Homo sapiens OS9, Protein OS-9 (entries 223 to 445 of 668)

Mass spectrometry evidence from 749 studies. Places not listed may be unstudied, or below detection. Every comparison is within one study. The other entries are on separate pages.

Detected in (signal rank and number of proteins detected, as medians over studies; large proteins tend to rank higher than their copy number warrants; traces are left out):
- pluripotent stem cells  no. 2500 of 5600 (1 study)
- mature monocyte-derived dendritic cells (Homo sapiens with human herpesvirus 1)  no. 2100 of 3800 (1 study)
- cultured cancer cells  no. 3100 of 8300 (1 study)
- coronary artery smooth muscle cells  no. 2200 of 4000 (1 study)
- MFM223 and MDA-MB-231 cells  no. 2800 of 6900 (1 study)
- blood outgrowth endothelial cells  no. 3100 of 8300 (1 study)
- H4 cells  no. 2400 of 5100 (1 study)
- keratinocytes  no. 2200 of 4000 (1 study)
- prefrontal cortex  no. 3200 of 8500 (1 study)
- induced hepatocytes  no. 2600 of 5900 (1 study)
- iPSC-derived macrophages  no. 2900 of 7200 (2 studies, 2000 to 3800)
- adrenal gland  no. 2900 of 6900 (2 studies, 2600 to 3200)
- prostate cancer cells  no. 2900 of 7100 (3 studies, 1100 to 3100)
- 293T cells  no. 3000 of 7600 (1 study)
- BT-20 cells  no. 3100 of 8100 (1 study)
- SCC13 cells  no. 2300 of 4400 (1 study)
- cultured breast cell line  no. 2900 of 6900 (1 study)
- ML-2 cells  no. 2600 of 5800 (1 study)
- SIG-M5 cells  no. 2700 of 5800 (1 study)
- monocyte-derived mature dendritic cells  no. 2200 of 3900 (1 study)
- MD55A3 cells  no. 3100 of 7700 (1 study)
- HepAD38 cells  no. 2300 of 4400 (1 study)
- THP-1 macrophages  no. 2400 of 4800 (8 studies, middle half 1500 to 3100)
- HUVEC  no. 3000 of 7500 (4 studies, 1800 to 4400)
- A549 cells  no. 2900 of 6900 (21 studies, middle half 2100 to 3500)
- HCC1937 cells  no. 2200 of 4100 (1 study)
- hTERT RPE-1 cells  no. 3100 of 7800 (2 studies, 1900 to 4300)
- SNU-C5 cells (Homo sapiens with Escherichia coli)  no. 3400 of 9100 (1 study)
- ERα-CALUX cells  no. 2400 of 4700 (1 study)
- 293T cells (Homo sapiens with Severe acute respiratory syndrome coronavirus 2)  no. 3100 of 7600 (1 study)
- iPSC-derived microglia  no. 2900 of 6700 (2 studies, 2200 to 3600)
- H441 cells  no. 3100 of 7600 (3 studies, 1400 to 3800)
- bronchial epithelial cells (Homo sapiens with Severe acute respiratory syndrome-related coronavirus)  no. 2600 of 5400 (1 study)
- WM239A cells  no. 3000 of 7200 (1 study)
- renal proximal tubular epithelial cells  no. 3100 of 7500 (1 study)
- HSMM-C3 cells  no. 2300 of 4100 (1 study)
- 22Rv1 cells  no. 2700 of 5600 (6 studies, 1800 to 3200)
- HCT-15 cells  no. 2700 of 5900 (2 studies, 2000 to 3500)
- Kasumi-1 cells  no. 2800 of 5900 (1 study)
- HCT116 cells  no. 2800 of 6300 (21 studies, middle half 2300 to 3100)
- low-density neutrophils  no. 2000 of 3200 (1 study)
- VCaP cells  no. 3000 of 7100 (1 study)
- THP-1 macrophages (Homo sapiens with Vaccinia virus)  no. 3100 of 7200 (1 study)
- oral squamous cell carcinoma  no. 2400 of 4600 (1 study)
- MV4-11 cells  no. 3000 of 6700 (5 studies, 2400 to 4100)
- peripheral blood AML blasts  no. 2700 of 5500 (1 study)
- MAST109 cells  no. 3400 of 8700 (1 study)
- HPAF-II cells  no. 2600 of 4900 (1 study)
- iPSC-derived astrocytes  no. 3000 of 6800 (4 studies, 1700 to 3500)
- SK-MEL-28 cells  no. 3800 of 11000 (1 study)
- A431 cells  no. 3300 of 8000 (2 studies, 2900 to 3600)
- stem cell-derived islets  no. 2500 of 4700 (1 study)
- OPM-2 cells  no. 3300 of 8100 (1 study)
- T-ALL cells  no. 3200 of 7500 (1 study)
- dermal fibroblasts  no. 2800 of 5700 (5 studies, 1500 to 3100)
- A549 cells (Homo sapiens with Influenza A virus)  no. 3400 of 8800 (2 studies, 2600 to 4300)
- peripheral blood mononuclear cells  no. 2800 of 5900 (1 study)
- renal proximal tubular epithelial cells (Homo sapiens with BK polyomavirus)  no. 3200 of 7500 (1 study)
- ME-1 cells  no. 2800 of 5800 (1 study)
- SNU-C5 cells  no. 3300 of 8000 (1 study)
- nasal mucosa  no. 2400 of 4000 (1 study)
- iPSC-derived neurons  no. 3200 of 7500 (4 studies, 2900 to 4000)
- transplanted colon organoids  no. 3100 of 6700 (1 study)
- LS180 cells  no. 3900 of 11000 (1 study)
- HSC-6 cells  no. 2100 of 3200 (1 study)
- bone marrow mesenchymal stromal cells  no. 2900 of 5800 (1 study)
- NB4 cells  no. 2700 of 4900 (2 studies, 2600 to 2700)
- urothelial tumoroids  no. 2300 of 3800 (1 study)
- tumor  no. 3000 of 6200 (1 study)
- HFF-1 cells  no. 3200 of 7200 (2 studies, 2600 to 3900)
- dermal microvascular endothelial cells  no. 3100 of 6700 (2 studies, 2600 to 3600)
- SET-2 cells  no. 2900 of 5900 (1 study)
- Capan-2 cells  no. 2700 of 4900 (1 study)
- mature monocyte-derived dendritic cells  no. 2400 of 3800 (1 study)
- skin fibroblasts  no. 2500 of 4300 (4 studies, 1900 to 2800)
- monocyte-derived mature dendritic cells (Homo sapiens with Human alphaherpesvirus 2)  no. 2400 of 3900 (1 study)
- Jurkat cells  no. 3400 of 7600 (6 studies, 2400 to 4800)
- colorectal tumor  no. 3500 of 8000 (2 studies, 3200 to 3700)
- Ewing sarcoma cells  no. 3300 of 7300 (1 study)
- TIG-3 cells  no. 3200 of 6700 (1 study)
- iPSC-derived cortical neurons  no. 2900 of 5500 (2 studies, 1900 to 3800)
- lung  no. 3600 of 8800 (3 studies, 3600 to 4300)
- coronary artery endothelial cells  no. 2700 of 4800 (2 studies, 2600 to 2800)
- KG-1a cells  no. 3000 of 6000 (1 study)
- melanoma  no. 3300 of 7300 (1 study)
- OCI-AML5 cells  no. 3000 of 5900 (1 study)
- SaOS-2 cells  no. 3300 of 7000 (1 study)
- LS1034 cells  no. 3500 of 7900 (1 study)
- pheochromocytoma cells  no. 2400 of 3600 (1 study)
- low-grade serous ovarian carcinoma cell lines  no. 2900 of 5500 (1 study)
- cancer cell lines  no. 3300 of 6900 (2 studies, 2900 to 3700)
- GSC456 glioblastoma stem cells  no. 3300 of 7000 (1 study)
- induced pluripotent stem cells  no. 3500 of 7700 (11 studies, middle half 2900 to 4100)
- microglia  no. 3400 of 7200 (1 study)
- vertebra  no. 3000 of 5700 (1 study)
- LX-2 cells  no. 3400 of 7300 (2 studies, 2400 to 4300)
- KCNR cells  no. 3700 of 8700 (1 study)
- mammary xenograft tumor (Homo sapiens with Mus musculus)  no. 3600 of 8100 (1 study)
- breast  no. 3200 of 6600 (2 studies, 3000 to 3500)
- Burkitt lymphoma tumor  no. 2800 of 4900 (1 study)
- acute myeloid leukemia cells  no. 2600 of 4300 (1 study)
- liver metastasis  no. 3400 of 7000 (1 study)
- U937 cells  no. 3100 of 5800 (5 studies, 1400 to 4200)
- vertebra bone marrow  no. 3000 of 5400 (1 study)
- JeKo-1 cells  no. 3000 of 5500 (1 study)
- embryonic stem cells  no. 3400 of 7100 (6 studies, 1700 to 4100)
- HaCaT cells  no. 3700 of 8400 (3 studies, 3400 to 4400)
- liver endothelial cells  no. 3700 of 8400 (1 study)
- Panc 10.05 cells  no. 3000 of 5500 (1 study)
- PL-21 cells  no. 3100 of 5700 (1 study)
- LGG275 astrocytoma cells  no. 3000 of 5300 (1 study)
- CuFi-5 cells  no. 2500 of 3700 (1 study)
- articular chondrocytes  no. 3500 of 7200 (1 study)
- low-grade serous ovarian cancer cells  no. 2400 of 3400 (1 study)
- induced neurons  no. 3600 of 7600 (3 studies, 1500 to 4700)
- U2OS cells  no. 3400 of 7000 (10 studies, middle half 2100 to 3500)
- breast tumor  no. 2800 of 4900 (3 studies, 2500 to 3300)
- T24 cells  no. 3600 of 7700 (2 studies, 3000 to 4200)
- skull  no. 2900 of 5100 (1 study)
- Panc-1 cells  no. 3300 of 6600 (5 studies, 3000 to 3900)
- adipocytes  no. 2500 of 3700 (2 studies, 2000 to 3100)
- Flp-In 293 cells  no. 3600 of 7700 (1 study)
- differentiated neural progenitor cells  no. 3200 of 5900 (1 study)
- HEK293 cells  no. 3500 of 7100 (24 studies, middle half 2800 to 4300)
- SK-MEL-2 cells  no. 3700 of 8000 (1 study)
- A375 cells  no. 3400 of 6800 (5 studies, 2500 to 5000)
- HEK293T cells  no. 3500 of 7200 (15 studies, middle half 3100 to 4000)
- meibomian gland carcinoma cells  no. 2500 of 3800 (1 study)
- colorectal adenoma  no. 3000 of 5200 (2 studies, 2400 to 3600)
- skull bone marrow  no. 2700 of 4300 (1 study)
- right atrial appendage  no. 2600 of 3900 (1 study)
- testis  no. 3200 of 5700 (1 study)
- HMy2.C1R cells  no. 3700 of 7700 (1 study)
- lung tumor  no. 3400 of 6600 (3 studies, 2700 to 3900)
- K562 cells  no. 3500 of 6900 (13 studies, middle half 2900 to 4100)
- SD-1 cells  no. 3200 of 5700 (1 study)
- MOLT-4 cells  no. 3000 of 5000 (1 study)
- KG-1 cells  no. 3300 of 6000 (1 study)
- HEL cells  no. 3100 of 5500 (1 study)
- MEG-01 cells  no. 3600 of 7300 (2 studies, 2500 to 4700)
- SW620 cells  no. 3600 of 7300 (2 studies, 3400 to 3800)
- A549 cells (Homo sapiens with Severe acute respiratory syndrome coronavirus 2)  no. 3300 of 6000 (2 studies, 3200 to 3400)
- LS174T cells  no. 3300 of 6000 (1 study)
- BT-474 cells  no. 3200 of 5600 (3 studies, 2200 to 3400)
- QBI-293 cells  no. 3600 of 7000 (1 study)
- aortic smooth muscle cells  no. 3100 of 5300 (1 study)
- lymphoma cell lines  no. 4100 of 9100 (1 study)
- liver sinusoidal endothelial cells  no. 3500 of 6800 (1 study)
- cardiac endothelial cells  no. 3900 of 8400 (1 study)
- SW480 cells  no. 3700 of 7400 (6 studies, 2800 to 5300)
- H460 cells  no. 3500 of 6500 (1 study)
- peripheral blood leukemia cells  no. 3200 of 5600 (3 studies, 2800 to 3800)
- SEM cells  no. 3900 of 8100 (1 study)
- brain  no. 3400 of 6300 (1 study)
- lung endothelial cells  no. 4000 of 8500 (1 study)
- HCCLM3 cells  no. 3300 of 5800 (1 study)
- embryoid bodies  no. 3700 of 7200 (1 study)
- PNT1A cells  no. 3200 of 5300 (1 study)
- iPSC-derived midbrain dopaminergic neurons  no. 3600 of 6800 (2 studies, 2900 to 4200)
- kidney  no. 3500 of 6400 (1 study)
- CD8+ CAR-T cells  no. 3500 of 6400 (1 study)
- prostate cancer organoids  no. 3700 of 7100 (1 study)
- colon  no. 3000 of 4800 (3 studies, 1900 to 3300)
- OCI-AML3 cells  no. 3400 of 6000 (1 study)
- umbilical vein endothelial cells  no. 3400 of 5900 (3 studies, 3100 to 4500)
- leukemic stem/progenitor cells  no. 3900 of 7800 (1 study)
- RS4;11 cells  no. 3400 of 5800 (1 study)
- iPSC-derived cardiac cells  no. 3700 of 6800 (1 study)
- SW1990 cells  no. 3700 of 7000 (1 study)
- HAP1 cells  no. 3800 of 7200 (7 studies, 2500 to 4700)
- KM12C cells  no. 3600 of 6800 (1 study)
- BT40 cells  no. 3000 of 4600 (1 study)
- kidney endothelial cells  no. 4100 of 8500 (1 study)
- SK-N-SH cells (Homo sapiens with Severe acute respiratory syndrome coronavirus 2)  no. 3000 of 4600 (1 study)
- A375R cells  no. 3300 of 5600 (1 study)
- kidney organoids  no. 2900 of 4200 (1 study)
- aortic endothelial cells  no. 3500 of 6100 (2 studies, 2600 to 4400)
- CD4+ T cells  no. 3900 of 7700 (2 studies, 3100 to 4800)
- UT-7 cells  no. 3400 of 5900 (1 study)
- EOL-1 cells  no. 3500 of 5900 (1 study)
- telencephalic organoids  no. 3500 of 5900 (1 study)
- colon mucosa  no. 3200 of 4900 (1 study)
- HPNE cells  no. 3200 of 4900 (1 study)
- AML blasts  no. 3200 of 5000 (1 study)
- kidney tubulointerstitium  no. 3800 of 6800 (1 study)
- HT-29 cells  no. 4200 of 8300 (4 studies, 3800 to 4600)
- endothelial colony forming cells  no. 4200 of 8300 (1 study)
- KM12 cells  no. 3400 of 5500 (2 studies, 2700 to 4200)
- THP-1 cells (Homo sapiens with Semliki Forest virus)  no. 3200 of 4900 (1 study)
- myotubes  no. 3200 of 4800 (1 study)
- ovarian tumor  no. 4000 of 7300 (3 studies, 3700 to 4400)
- SH-SY5Y cells  no. 4200 of 8000 (10 studies, middle half 3300 to 4600)
- skin organoid epidermis  no. 3900 of 7100 (1 study)
- H1299 cells  no. 4100 of 7500 (2 studies, 3400 to 4700)
- Merkel cell carcinoma xenograft tumor (Homo sapiens with Mus musculus)  no. 4800 of 11000 (1 study)
- MCF10A cells  no. 4000 of 7300 (4 studies, 3000 to 5600)
- NB1 cells  no. 4300 of 8300 (2 studies, 4100 to 4600)
- dermal lymphatic endothelial cells  no. 3200 of 4600 (1 study)
- pelvis  no. 3500 of 5400 (1 study)
- N/TERT keratinocytes  no. 3300 of 4700 (1 study)
- iPSC-derived midbrain progenitor cells  no. 3900 of 6700 (1 study)
- cortical organoids  no. 3300 of 4800 (1 study)
- BJ-5ta cells  no. 3900 of 6400 (1 study)
- medulloblastoma  no. 4300 of 7700 (2 studies, 3900 to 4600)
- pelvis bone marrow  no. 3600 of 5500 (1 study)
- HaCaT cells (Homo sapiens with Human alphaherpesvirus 1)  no. 4000 of 6600 (1 study)
- brain endothelial cells  no. 4500 of 8500 (1 study)
- AC16 cells  no. 4000 of 6500 (2 studies, 3800 to 4200)
- HEK293 Flp-In cells  no. 4500 of 8400 (1 study)
- glioma stem cells  no. 4600 of 8500 (2 studies, 4000 to 5100)
- neutrophils  no. 3500 of 5000 (1 study)
- SK-N-BE(2) cells  no. 3800 of 6000 (1 study)
- retinal pigment epithelium  no. 4200 of 7100 (1 study)
- mobilized peripheral blood CD34+ cells  no. 4600 of 8300 (1 study)
- MIA PaCa-2 cells  no. 4200 of 6900 (4 studies, 3900 to 4600)
- IMR-90 cells  no. 4400 of 7500 (1 study)
- KM12L4a cells  no. 3800 of 5600 (1 study)
- luminal progenitor cells  no. 3900 of 5800 (1 study)
- DLD-1 cells  no. 4900 of 9300 (2 studies, 4600 to 5200)
- hESC-derived organoids  no. 4300 of 7200 (1 study)
- SKOV3-IP1 cells  no. 4000 of 6300 (1 study)
- OE33 cells  no. 3800 of 5500 (1 study)
- BE(2)-C cells  no. 4400 of 7400 (1 study)